Title: FAST kinase domain-containing protein 3, mitochondrial (FASTKD3) in Homo sapiens

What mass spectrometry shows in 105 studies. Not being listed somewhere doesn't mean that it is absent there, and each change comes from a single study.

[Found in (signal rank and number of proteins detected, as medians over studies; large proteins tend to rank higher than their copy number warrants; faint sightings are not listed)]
  PEO1 cells; rank 1500 of 6300 (1 study)
  OV231 cells; rank 1900 of 7200 (1 study)
  OVCAR-3 cells; rank 2200 of 7300 (1 study)
  OV81.2 cells; rank 2800 of 7200 (1 study)
  SCaBER cells; rank 2700 of 5400 (1 study)
  MIA PaCa-2 cells; rank 3900 of 8600 (1 study)
  Flp-In T-REx 293 cells; rank 4000 of 8300 (1 study)
  T-REx-293 cells; rank 4200 of 8900 (1 study)
  LNCaP cells; rank 4200 of 8800 (1 study)
  KYSE-270 cells; rank 4200 of 8300 (1 study)
  MEG-01 cells; rank 4100 of 7400 (1 study)
  HAP1 cells; rank 4200 of 7800 (2 studies, 3300 to 5200)
  U2OS cells; rank 4400 of 8300 (4 studies, 1700 to 5400)
  HEK293T cells; rank 4100 of 7200 (8 studies, middle half 3500 to 4600)
  SW1463 cells; rank 4600 of 8600 (1 study)
  CD4+ T cells; rank 4400 of 7700 (2 studies, 3600 to 5100)
  K562 cells; rank 4400 of 7700 (7 studies, 2400 to 5300)
  HCT116 cells; rank 4700 of 8300 (7 studies, 2100 to 6300)
  LX-2 cells; rank 4400 of 7300 (2 studies, 3800 to 5000)
  NCI-H660 cells; rank 5100 of 9500 (1 study)
  cultured cancer cells; rank 4800 of 8300 (1 study)
  PSN1 cells; rank 5000 of 8900 (1 study)
  embryoid bodies; rank 5300 of 9500 (1 study)
  adrenal gland; rank 4300 of 6300 (1 study)
  BE(2)-C cells; rank 4700 of 7400 (1 study)
  cervical squamous cell carcinoma cells; rank 4400 of 6300 (1 study)
  induced pluripotent stem cells; rank 4900 of 8000 (7 studies, 3200 to 5800)
  MDA-MB-468 cells; rank 5800 of 11000 (1 study)
  lymphoma cell lines; rank 5400 of 9100 (1 study)
  A549 cells (Homo sapiens with Influenza A virus); rank 5200 of 8600 (1 study)
  THP-1 macrophages (Homo sapiens with Vaccinia virus); rank 4800 of 7200 (1 study)
  HT-1080 cells; rank 5300 of 8500 (2 studies)
  HEK293 cells; rank 5400 of 8700 (7 studies, 4300 to 7300)
  Merkel cell carcinoma xenograft tumor (Homo sapiens with Mus musculus); rank 6000 of 11000 (1 study)
  HMy2.C1R cells; rank 5100 of 7700 (1 study)
  JJN-3 cells; rank 5300 of 8400 (1 study)
  22Rv1 cells; rank 5000 of 7300 (1 study)
  SK-N-BE(2) cells; rank 5100 of 7600 (1 study)
  fibroblasts; rank 5100 of 7600 (1 study)
  NCI-H929 cells; rank 5400 of 8500 (1 study)
  HepG2 cells; rank 5400 of 8300 (4 studies, 4900 to 6000)
  PC-3 cells; rank 5600 of 9000 (1 study)
  SW480 cells; rank 5300 of 7900 (1 study)
  NALM-6 cells; rank 5400 of 8100 (1 study)
  MCF7 cells; rank 5600 of 8700 (2 studies, 5500 to 5700)
  D283 Med cells; rank 5900 of 9600 (1 study)
  SW620 cells; rank 5400 of 7900 (1 study)
  A549 cells; rank 5600 of 8700 (4 studies, 3200 to 6400)
  LS180 cells; rank 6300 of 11000 (1 study)
  HMC3 cells; rank 5700 of 8200 (1 study)
  MDA-MB-231 cells; rank 6300 of 9300 (2 studies, 6200 to 6300)
  A375 cells; rank 6200 of 9000 (1 study)
  prostate cancer cells; rank 6600 of 9600 (1 study)
  SK-MEL-28 cells; rank 7000 of 11000 (1 study)
  iPSC-derived cardiomyocytes; rank 7100 of 11000 (1 study)
  Huh7 cells; rank 7500 of 11000 (1 study)

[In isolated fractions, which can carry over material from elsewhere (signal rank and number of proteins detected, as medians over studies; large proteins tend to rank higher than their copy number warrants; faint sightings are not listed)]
  IMR-90 cells, insoluble fraction; rank 2000 of 7300 (1 study)

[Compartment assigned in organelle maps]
  mitochondrion; U2OS cells, Flp-In 293 cells, HEK293 cells

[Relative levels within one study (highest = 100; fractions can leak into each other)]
  HCC2157 cells 100, MDA-MB-468 cells 76, HCC1937 cells 67, HCC1599 cells 58, down to SUM185PE cells 40
  KYSE-270 cells 100, COR-L24 cells 16, SU.86.86 cells 13, TT cells 5
  fractions of MDA-MB-231 cells: motile vesicles 100, blebbisomes 50, large extracellular vesicles 24, small extracellular vesicles 16

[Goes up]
  primary B cells isolated from human peripheral blood and cultured; EBV infection (2 days) vs uninfected: 2.1× (n=3)
  primary B cells isolated from human peripheral blood and cultured; EBV infection (4 days) vs uninfected: 3.3× (n=3)
  primary B cells isolated from human peripheral blood and cultured; EBV infection (7 days) vs uninfected: 2.9× (n=3)
  primary B cells isolated from human peripheral blood and cultured; EBV infection (14 days) vs uninfected: 3× (n=3)
  primary B cells isolated from human peripheral blood and cultured; EBV infection (28 days) vs uninfected: 3× (n=3)
  human HMC3 microglial cells; Torin2 (24 h) vs DMSO: 2× (n=3)
  human induced pluripotent stem cells 201B7 vs human dermal fibroblasts HDF1388 in culture; iPSC 201B7 vs parental dermal fibroblasts: 3.8× (n=3)
  human K562 chronic myeloid leukemia cells and their imatinib-resistant derivative ImR; imatinib-resistant ImR vs parental K562, both drug-free: 1.4× (n=4)
  PMA-differentiated human THP-1 macrophages; MVA infection (12 h) vs mock-infected (12 h): 1.4× (n=2)
  PMA-differentiated human THP-1 macrophages; MVA infection with cytosine arabinoside (12 h) vs mock-infected (12 h): 1.4× (n=2)

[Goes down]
  human A375 melanoma cells; vemurafenib (24 h) vs untreated: quantified only in untreated (n=3)
  cultured human cancer cells; IMT1 (96 h) vs untreated: 1.9× (n=5)
  embryoid bodies differentiated from human HS980 embryonic stem cells vs human HS980 embryonic stem cells; embryoid body differentiation vs undifferentiated stem cells: 1.5× (n=3)
  human HEK293 wild-type cells; hypoxia (1% O2, 1 week) vs normoxia (21% O2): 1.7× (n=3)
  human HEK cells with inducible His-tagged SPG7; doxycycline-induced SPG7 E409Q vs uninduced (DMSO): 1.8× (n=5)
  human HEK293T cells; chronic heat stress 39 °C for 1 day vs 37 °C, wild type: 1.7× (n=3)
  human HEK293T cells; chronic heat stress 39 °C for 4 days vs 37 °C, wild type: 1.7× (n=3)
  human HEK293T cells; chronic heat stress 39 °C for 1 day vs 37 °C, Hsp90α knockout: 2× (n=3)
  human HEK293T cells; chronic heat stress 39 °C for 4 days vs 37 °C, Hsp90α knockout: 3.3× (n=3); this study has 2 more such comparisons
  human HT-1080 fibrosarcoma cells; elesclomol with CuCl2 vs vehicle (DMSO): 2.2× (n=3)
  human HT29 colorectal cancer cells; PHD2 and GSTP1 double knockout vs control: 1.8× (n=3)
  induced hepatocytes differentiated from human iPSCs in culture vs human induced pluripotent stem cells; induced hepatocytes vs iPSCs, both control: quantified only in iPSC control (n=5)
  H9 human embryonic stem cells differentiating into induced neurons by NGN2 induction; day 4 vs day 0 of neuronal differentiation: 1.4× (n=2)
  H9 human embryonic stem cells differentiating into induced neurons by NGN2 induction; day 6 vs day 0 of neuronal differentiation: 1.6× (n=2)
  H9 human embryonic stem cells differentiating into induced neurons by NGN2 induction; day 8 vs day 0 of neuronal differentiation: 2.3× (n=2)
  H9 human embryonic stem cells differentiating into induced neurons by NGN2 induction; day 10 vs day 0 of neuronal differentiation: 2.6× (n=2)
  H9 human embryonic stem cells differentiating into induced neurons by NGN2 induction; day 12 vs day 0 of neuronal differentiation: 3.2× (n=2)
  human iPSC-derived cells carrying doxycycline-inducible NGN2, cultured feeder-free; day 7 of neuronal induction vs undifferentiated iPSCs: 1.7× (n=3)
  human induced pluripotent stem cells differentiated into keratinocytes in culture; day 17 of differentiation vs day 0: 2.8× (n=5)
  human KOLF2.1J iPSCs differentiated into neurons in culture; day 7 of neuronal differentiation vs undifferentiated iPSCs: 2.7× (n=5)
  human KOLF2.1J iPSCs differentiated into neurons in culture; day 10 of neuronal differentiation vs undifferentiated iPSCs: 2.7× (n=5)
  human KOLF2.1J iPSCs differentiated into neurons in culture; day 14 of neuronal differentiation vs undifferentiated iPSCs: 3.5× (n=5)
  human KOLF2.1J iPSCs differentiated into neurons in culture; day 21 of neuronal differentiation vs undifferentiated iPSCs: 3.3× (n=5)
  human KOLF2.1J iPSCs differentiated into neurons in culture; day 28 of neuronal differentiation vs undifferentiated iPSCs: 6.6× (n=5)
  human LNCaP cells grown in charcoal-stripped serum medium; 10 nM R1881 vs ethanol vehicle: 1.7× (n=3)
  human LUHMES cells differentiated towards neurons in culture; day 15 of differentiation vs day 0, wild type: 4.6× (n=3)
  human OCI-Ly8 diffuse large B cell lymphoma cells; DOT1L inhibitor plus EZH2 inhibitor vs DMSO: 1.5× (n=4)
  human PaTu-8902 pancreatic cancer cells; 5 uM brequinar (7 days) vs DMSO: 1.5× (n=3)
  human PC3 prostate cancer cells vs human RWPE-1 benign prostate epithelial cells; PC3 prostate cancer cells vs benign RWPE-1 cells, both in MEM: 1.7× (n=3)
  human RD embryonal rhabdomyosarcoma cells; STAU1 knockdown vs control: 1.8× (n=3)
  human SEM B-cell acute lymphoblastic leukemia cells carrying an auxin-inducible degron on CTCF; CTCF degradation by IAA (48 h) vs untreated: 1.5× (n=3)
  in vitro differentiated human SGBS adipocytes; 10 µM TBBPA vs DMSO (8 days): quantified only in DMSO 8 days (n=4)
  in vitro differentiated human SGBS adipocytes; 10 µM TCBPA vs DMSO (8 days): 2.1× (n=4)
  human U251 glioblastoma cells under continuous temozolomide treatment; temozolomide for 6 days vs untreated: 1.7× (n=5)

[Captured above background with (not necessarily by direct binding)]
  anti-FLAG pull-downs from human Flp-In T-REx HEK293 cells inducibly expressing V5-FLAG-tagged GCase or empty vector; wild-type GCase pull-down vs empty vector control: 3.9× (n=2)
  anti-FLAG pull-downs from human Flp-In T-REx HEK293 cells inducibly expressing V5-FLAG-tagged GCase or empty vector; L444P GCase pull-down vs empty vector control: 3.8× (n=2)
  GFP-Trap pull-downs from human HEK293 cells overexpressing EGFP-tagged constructs; EGFP-MAST1 truncation mast27 pull-down vs EGFP alone: quantified only in MAST1 trunc 27 (n=3)
  GFP-Trap pull-downs from human HEK293 cells overexpressing EGFP-tagged constructs; EGFP-MAST1 truncation mast116 pull-down vs EGFP alone: quantified only in MAST1 trunc 116 (n=3)
  GFP-Trap pull-downs from human HEK293 cells overexpressing EGFP-tagged constructs; EGFP-MAST1 truncation mast168 pull-down vs EGFP alone: quantified only in MAST1 trunc 168 (n=3)
  antibody-guided proximity-labeling pull-downs from human HEK293T cells; anti-SSBP1 antibody vs control IgG: quantified only in SSBP1 antibody (n=3)
  antibody-guided proximity-labeling pull-downs from human HEK293T cells; anti-TOMM20 antibody vs control IgG: 4.9× (n=3)
  streptavidin pull-downs of APEX2-biotinylated proteins from human HEK293T cells; lysosomal APEX2 (LAMP1) vs cytosolic APEX2 (NES): 7.2× (n=3)
  streptavidin pull-downs of APEX2-biotinylated proteins from human HEK293T cells; late endosome/lysosome APEX2 (LAMTOR1) vs cytosolic APEX2 (NES): 3× (n=3)

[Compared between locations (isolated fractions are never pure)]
  extracellular vesicles from human MDA-MB-231 breast cancer cells; MoVes vs small EVs: 6.7× higher (n=3)